**Mus musculus Ddx51 (ATP-dependent RNA helicase DDX51)**

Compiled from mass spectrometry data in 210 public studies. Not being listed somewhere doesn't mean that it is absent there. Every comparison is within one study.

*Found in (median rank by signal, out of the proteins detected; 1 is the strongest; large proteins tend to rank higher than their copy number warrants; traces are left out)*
  Hepa 1-6 cells [no. 940 of 7800 (1 study)]
  Pfa1 cells [no. 750 of 4100 (1 study)]
  immortalized macrophages [no. 1100 of 4900 (1 study)]
  intestinal crypts [no. 1100 of 4100 (1 study)]
  ML-1 cells [no. 1500 of 7000 (1 study)]
  Th17 cells [no. 1500 of 6000 (1 study)]
  lymph node T cells [no. 1800 of 7000 (1 study)]
  osteoclasts [no. 1400 of 3500 (1 study)]
  embryonic stem cells [no. 1700 of 5000 (25 studies, middle half 1100 to 2100)]
  kidney medullary cells [no. 1600 of 4200 (1 study)]
  pluripotent stem cells [no. 2000 of 7000 (1 study)]
  activated B cells [no. 2200 of 7800 (2 studies, 1700 to 2700)]
  gastruloids [no. 1800 of 5000 (1 study)]
  naive CD4+ T cells [no. 1500 of 3500 (2 studies, 1100 to 1900)]
  MH22a cells [no. 2000 of 6300 (1 study)]
  spermatocytes [no. 2200 of 7000 (1 study)]
  hepatoma cells [no. 2400 of 8600 (1 study)]
  spermatogonia [no. 2000 of 5900 (2 studies)]
  retinal progenitor cells [no. 1800 of 4700 (1 study)]
  activated CD4+ T cells [no. 1800 of 4600 (2 studies, 1300 to 2400)]
  BV-2 cells [no. 2100 of 6200 (3 studies, 1700 to 3600)]
  anterior presomitic mesoderm [no. 2400 of 7500 (1 study)]
  mIMCD-3 cells [no. 2000 of 5100 (2 studies, 1800 to 2200)]
  neural stem cells [no. 2200 of 6000 (2 studies, 1700 to 2700)]
  somites [no. 2500 of 7500 (1 study)]
  posterior presomitic mesoderm [no. 2500 of 7400 (1 study)]
  cytotoxic T cells [no. 2400 of 6600 (5 studies, 2100 to 2600)]
  CD8+ T cells [no. 2400 of 6700 (12 studies, middle half 1900 to 2800)]
  CGR8 cells [no. 2300 of 6000 (1 study)]
  primary myoblasts [no. 2100 of 5000 (2 studies, 2000 to 2300)]
  preCFU-E bone marrow progenitors [no. 2000 of 4400 (1 study)]
  BMA3.1A7 cells [no. 2200 of 5500 (1 study)]
  E0771 cells [no. 2300 of 6000 (1 study)]
  Th2 cells [no. 2600 of 7200 (2 studies, 1600 to 3500)]
  head [no. 2300 of 5800 (1 study)]
  Neuro-2a cells [no. 2500 of 6900 (3 studies, 2000 to 2600)]
  B cells [no. 2400 of 6000 (3 studies, 2000 to 3000)]
  NSC-34 cells [no. 2400 of 6300 (1 study)]
  naive CD8+ T cells [no. 2100 of 4700 (2 studies, 1800 to 2400)]
  T cells [no. 2500 of 6800 (2 studies)]
  spinal cord neural stem cells [no. 2300 of 5400 (1 study)]
  embryo [no. 2400 of 5700 (1 study)]
  Ba/F3 cells [no. 2300 of 5300 (2 studies, 2100 to 2600)]
  colon epithelial cells [no. 2500 of 6200 (2 studies, 1800 to 3300)]
  IMG microglial cells [no. 2900 of 7700 (2 studies, 2700 to 3000)]
  N9 microglia [no. 2600 of 6300 (1 study)]
  embryonic fibroblasts [no. 2700 of 6500 (14 studies, middle half 2300 to 3900)]
  LLC cells [no. 2500 of 5500 (1 study)]
  KP-1 cells [no. 2000 of 3600 (1 study)]
  B16-F10 cells [no. 2900 of 7400 (1 study)]
  blood progenitor cells [no. 3200 of 8300 (1 study)]
  MEF cells [no. 2500 of 5100 (1 study)]
  fibroblasts [no. 2900 of 6400 (2 studies, 1900 to 3800)]
  immortalized bone marrow-derived macrophages [no. 2400 of 4400 (5 studies, 2000 to 3000)]
  LM3 cells [no. 2700 of 5800 (1 study)]
  Hoxb8 progenitor cells [no. 2500 of 4800 (1 study)]
  NIH-3T3 cells [no. 3000 of 6800 (3 studies, 2500 to 3100)]
  MutuDC cells [no. 3000 of 6400 (1 study)]
  embryo head [no. 3200 of 7400 (1 study)]
  cortical neurons [no. 2900 of 6000 (3 studies, 1600 to 3900)]
  Y1 cells [no. 2200 of 3400 (1 study)]
  colon epithelium (Mus musculus with Citrobacter rodentium) [no. 3000 of 6300 (1 study)]
  intestinal organoids [no. 2600 of 4600 (1 study)]
  CD4+ T cells [no. 3200 of 7100 (6 studies, 2000 to 3700)]
  activated splenocytes [no. 2700 of 5000 (1 study)]
  neocortex [no. 2800 of 5100 (1 study)]
  J774A.1 cells [no. 3000 of 5900 (1 study)]
  spleen B cells [no. 3000 of 5900 (2 studies, 2900 to 3200)]
  hematopoietic progenitor cells [no. 3200 of 6600 (1 study)]
  preMegE bone marrow progenitors [no. 2600 of 4200 (1 study)]
  pancreatic cancer organoids [no. 2800 of 5100 (1 study)]
  neuroblastoma tumor [no. 3700 of 8200 (2 studies, 2900 to 4400)]
  muscle stem cells [no. 3300 of 6900 (1 study)]
  blastocyst [no. 2900 of 5100 (2 studies)]
  induced regulatory T cells [no. 2500 of 3800 (1 study)]
  marginal zone B cells [no. 2900 of 4900 (1 study)]
  splenic marginal zone B cells [no. 2900 of 4900 (1 study)]
  mini-oocytes [no. 3200 of 6000 (1 study)]
  T-cell blasts [no. 2700 of 4100 (1 study)]
  B16 cells [no. 3100 of 5600 (1 study)]
  microglia [no. 3500 of 7000 (3 studies, 1700 to 4100)]
  KPK cells [no. 2500 of 3700 (1 study)]
  RAW264.7 cells [no. 3100 of 5300 (3 studies, 2900 to 3500)]
  testis [no. 4000 of 8900 (2 studies, 3900 to 4200)]
  pancreatic epithelial cells [no. 3200 of 5400 (1 study)]
  hepatocytes [no. 3800 of 7700 (2 studies, 3700 to 3900)]
  AML cells [no. 3300 of 5600 (1 study)]
  lung adenocarcinoma cells [no. 3300 of 5500 (1 study)]
  spleen [no. 4200 of 8600 (3 studies, 4100 to 4800)]
  bEnd.3 cells [no. 3300 of 5600 (1 study)]
  C2C12 cells [no. 3800 of 7200 (1 study)]
  small cell lung cancer cells [no. 3500 of 5700 (1 study)]
  ovary [no. 4200 of 7900 (1 study)]
  bone marrow-derived macrophages [no. 4300 of 8000 (2 studies, 3500 to 5000)]
  spinal cord macrophages [no. 4400 of 8400 (1 study)]
  thymus [no. 4300 of 8000 (1 study)]
  pancreas [no. 4300 of 7900 (1 study)]
  glomerulus [no. 4200 of 7400 (2 studies, 3800 to 4500)]
  MIN6 cells [no. 4500 of 8300 (1 study)]
  lung fibroblasts [no. 4300 of 7100 (1 study)]
  liver [no. 4200 of 6800 (14 studies, middle half 3800 to 5100)]
  bone marrow inflammatory monocytes [no. 4200 of 6700 (1 study)]
  cortical astrocytes [no. 4400 of 6500 (1 study)]
  round spermatids [no. 4600 of 7000 (1 study)]
  glomeruli [no. 5400 of 9700 (1 study)]
  spinal cord stem cell cultures [no. 4800 of 7700 (1 study)]
  primary neurons [no. 5800 of 9200 (1 study)]
  striatum [no. 6000 of 8800 (1 study)]
  brain [no. 6400 of 9700 (2 studies, 6000 to 6900)]

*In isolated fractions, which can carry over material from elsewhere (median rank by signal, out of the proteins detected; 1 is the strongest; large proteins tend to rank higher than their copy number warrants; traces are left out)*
  pluripotent stem cells, chromatin [no. 380 of 5600 (1 study)]
  embryonic stem cells, chromatin [no. 510 of 3500 (5 studies, 340 to 700)]
  embryonic stem cells, nuclear extract [no. 560 of 3800 (1 study)]
  forebrain excitatory neurons, nucleus [no. 480 of 2100 (1 study)]
  embryonic stem cells, nucleus [no. 960 of 6700 (1 study)]
  embryonic stem cells, mitotic chromosomes [no. 660 of 3100 (1 study)]
  epiblast stem cells, chromatin [no. 790 of 4000 (1 study)]
  C2C12 cells, nucleus [no. 960 of 5800 (1 study)]
  early differentiated embryonic stem cells, chromatin [no. 850 of 4200 (1 study)]

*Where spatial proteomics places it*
  nucleus [liver, RAW264.7 cells]
  nucleus, non-chromatin [E14TG2a cells]

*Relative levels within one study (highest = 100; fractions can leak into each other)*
  blastocyst 100, morula 81, 8-cell embryo 55, 4-cell embryo 35, down to late 1-cell embryo 15
  BV-2 cells 100, microglia 61, cultured microglia 7
  fractions of neural stem cells: nucleus 100, whole 40, cytosol 11

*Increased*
  mouse oocytes and preimplantation embryos; 8-cell embryo vs 4-cell embryo: 1.6-fold (n=3)
  primary B cells from mouse lymph nodes, activated in culture; LPS + IL-4 stimulation vs naive: 2.3-fold (n=3)
  primary B cells from mouse lymph nodes; activated vs naive: 2.2-fold (n=3)
  CD19+ B cells sorted from lymph nodes of adult C57BL/6 mice; LPS and IL-4 (24 h) vs naive: 3.7-fold (n=3)
  B cells purified from lymph nodes of adult C57BL/6 mice; anti-CD40 + IL-4 (40 h) vs naive: 2.1-fold (n=3)
  B cells purified from lymph nodes of adult C57BL/6 mice; anti-IgM (40 h) vs naive: 2.1-fold (n=3)
  B cells purified from lymph nodes of adult C57BL/6 mice; anti-IgM + anti-CD40 (40 h) vs naive: 2.4-fold (n=3)
  B cells purified from lymph nodes of adult C57BL/6 mice; anti-IgM + anti-CD40 + IL-4 (40 h) vs naive: 2.4-fold (n=3)
  B cells purified from lymph nodes of adult C57BL/6 mice; anti-IgM + IL-4 (40 h) vs naive: 2.1-fold (n=3)
  blastocysts from C57BL/6J female x PWK/PhJ male mice, cultured in vitro from 8-cell embryos vs full-grown oocytes of C57BL/6J female mice; blastocyst vs full-grown oocyte: quantified only in Blastocyst (n=2)
  primary CD4+ T cells from mice transduced with an empty vector; CD3/CD28 activation for 24 h vs non-stimulated, empty vector: 1.6-fold (n=4)
  primary CD4+ T cells from mice transduced with an empty vector; CD3/CD28 activation for 48 h vs non-stimulated, empty vector: 1.8-fold (n=4)
  EpCAM+ colonic epithelial cells sorted from distal colon of C57BL/6 mice; wild-type C. rodentium-attached cells (6 dpi) vs uninfected: 1.4-fold (n=3)
  EpCAM+ colonic epithelial cells sorted from distal colon of C57BL/6 mice; CRM12 C. rodentium-attached cells (6 dpi) vs uninfected: 1.5-fold (n=3)
  mouse embryonic fibroblasts and early iPSC colonies during reprogramming with Yamanaka factors; CYLD-deficient vs wild-type, day 3 of reprogramming: 1.5-fold (n=3)
  mouse embryonic fibroblasts and early iPSC colonies during reprogramming with Yamanaka factors; CYLD-deficient vs wild-type, day 4 of reprogramming: 2.1-fold (n=3)
  mouse embryonic fibroblasts and early iPSC colonies during reprogramming with Yamanaka factors; day 3 vs day 0 of reprogramming, CYLD-deficient: 1.8-fold (n=3)
  intestinal epithelial cells isolated from the colon of mice; wild-type Citrobacter rodentium infection vs uninfected: 2.1-fold (n=2)
  liver of mice; liver-specific Lonp1 knockout vs wild type: 2.4-fold (n=3)
  oocyte-like cells (mini-oocytes) induced in culture from mouse embryonic stem cells vs fully grown oocytes collected from ovaries of mice; 4F mini-oocytes (day 21) vs in vivo fully grown oocytes: 4.2-fold (n=3)
  oocyte-like cells (mini-oocytes) induced in culture from mouse embryonic stem cells vs fully grown oocytes collected from ovaries of mice; 8F mini-oocytes (day 21) vs in vivo fully grown oocytes: 2.7-fold (n=3)

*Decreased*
  primary B cells from mouse lymph nodes; MYCi361 vs untreated, both activated: 1.5-fold (n=3)
  brain of C57BL/6J mice; 4 weeks vs 1 week of age: 2.3-fold (n=9)
  EpCAM+ colonic epithelial cells sorted from distal colon of C57BL/6 mice; C. rodentium-attached vs non-attached cells, wild-type infection at 6 dpi: 1.9-fold (n=3)
  EpCAM+ colonic epithelial cells sorted from distal colon of C57BL/6 mice; C. rodentium-attached vs non-attached cells, CRM12 infection at 6 dpi: 1.5-fold (n=3)
  mini-gut organoids grown from mouse Lgr5+ intestinal stem cells in Matrigel; differentiated enterocyte-like state (Wnt inhibition with IWP-2) vs crypt-like state (Wnt stimulation with CHIR99021): 5.7-fold (n=3)
  mini-gut organoids grown in Matrigel from mouse Lgr5+ intestinal stem cells; differentiated (Wnt inhibition, IWP-2) vs crypt-like (Wnt stimulation, CHIR99021): 6-fold (n=3)
  kidney of C57BL/6J mice; 4 weeks vs 1 week of age: 2.1-fold (n=10)
  mouse macrophages in culture; Neisseria OMVs (50 µg/mL, 24 h) vs PBS: 2.1-fold (n=3)
  cultured primary mouse mast cells; IL-4 vs untreated: 3.9-fold (n=4)
  cultured primary mouse mast cells; IgE and IL-4 vs untreated: 2.7-fold (n=4)
  cultured primary mouse mast cells; IgE and IL-33 vs untreated: 1.9-fold (n=4)
  cultured primary mouse mast cells; IL-4 and IL-33 vs untreated: 2.9-fold (n=4)
  cultured primary mouse mast cells; IgE, IL-4 and IL-33 vs untreated: 3-fold (n=4)
  naive CD4+ T cells purified from spleens of mice; 24 h activation with anti-CD3/CD28 vs resting, young mice: 2.3-fold (n=3)
  mouse RAW264.7 macrophage cell line; IFN-γ and LPS (24 h) vs untreated: 2.3-fold (n=3, technical repeats)
  sorted male germ cells from mouse testis; zygotene vs leptotene spermatocytes: 1.8-fold (n=3)

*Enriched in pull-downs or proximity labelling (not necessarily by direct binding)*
  EU-RNA click-chemistry pull-downs from mouse embryonic stem cells; EU-labelled vs no-EU control, 0 h of NANOG degradation: 5.6-fold (n=3)
  EU-RNA click-chemistry pull-downs from mouse embryonic stem cells; EU-labelled vs no-EU control, 2 h of NANOG degradation: quantified only in EU 2 h (n=3)
  EU-RNA click-chemistry pull-downs from mouse embryonic stem cells; EU-labelled vs no-EU control, 6 h of NANOG degradation: 4.1-fold (n=3)
  streptavidin pull-downs of biotinylated proteins from S-phase synchronized mouse NIH3T3 cells; POLE3-TurboID pull-down vs control: quantified only in POLE3 (n=2)
  streptavidin pull-downs of biotinylated proteins from S-phase synchronized mouse NIH3T3 cells; POLE4-TurboID pull-down vs control: quantified only in POLE4 (n=2)
  anti-FLAG pull-downs from nuclear extracts of mouse P19 cells expressing Trnp1; FLAG-Trnp1 pull-down vs untagged Trnp1 control: 2.6-fold (n=3)
  anti-EED pull-downs from mouse trophoblast stem cells; EED pull-down from wild-type vs Eed knockout cells: 2-fold (n=3)

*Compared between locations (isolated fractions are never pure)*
  Salmonella-infected cecal mucosa of adult C57BL/6 mice, laser-capture microdissected, day 3 after infection; FnBPA5-positive vs FnBPA5-negative regions: quantified only in FnBPA5 negative (n=4)
  mouse neural stem cells; nucleus vs whole cell input: 2.5-fold higher (n=4)
  mouse neural stem cells; nucleus vs cytosol: 9.1-fold higher (n=4)
  Mus musculus; preCFU-E vs preMegE, both wild type: 1.7-fold higher (n=3)

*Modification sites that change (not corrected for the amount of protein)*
  S432 phosphorylation (Q6P9R1): mouse Ba/F3 pro-B cells expressing JAK2; JAK2 V617F vs wild-type JAK2, both untreated: 1.6-fold lower (n=4)
  S432 phosphorylation (Q6P9R1): mouse Ba/F3 pro-B cells expressing JAK2; ruxolitinib and EPO vs EPO alone, wild-type JAK2: 1.6-fold lower (n=4)
  S432 phosphorylation (Q6P9R1): quiescent primary lung fibroblasts from mice, grown to confluence in culture; 450 mOsm/l medium vs 350 mOsm/l control, both at 37 °C: 1.7-fold lower (n=2)
  S432 phosphorylation (Q6P9R1): quiescent primary lung fibroblasts from mice, grown to confluence in culture; 32 °C vs 37 °C, both in 350 mOsm/l medium: 1.4-fold lower (n=2)
  S77 phosphorylation (Q6P9R1): 3T3-L1 adipocytes differentiated in culture from fibroblasts; insulin stimulation vs no insulin, both untreated: 2.1-fold higher (n=4)
  S77 phosphorylation (Q6P9R1): ULK1/ULK2 double knockout mouse embryonic fibroblasts; HBSS starvation (1 h) vs fed DMEM, in ULK1-re-expressing cells: 3.1-fold lower (n=5)
  S77 phosphorylation (UID21572): mouse IB10 embryonic stem cells; 0.1 Gy X-rays vs unirradiated, 0.5 h after irradiation: 1.8-fold higher (n=6)
  S77 phosphorylation (Q6P9R1): quiescent primary lung fibroblasts from mice, grown to confluence in culture; 32 °C vs 37 °C, both in 350 mOsm/l medium: 1.8-fold lower (n=2)
  S79 phosphorylation (Q6P9R1): quiescent primary lung fibroblasts from mice, grown to confluence in culture; 32 °C vs 37 °C, both in 350 mOsm/l medium: 2.6-fold lower (n=2)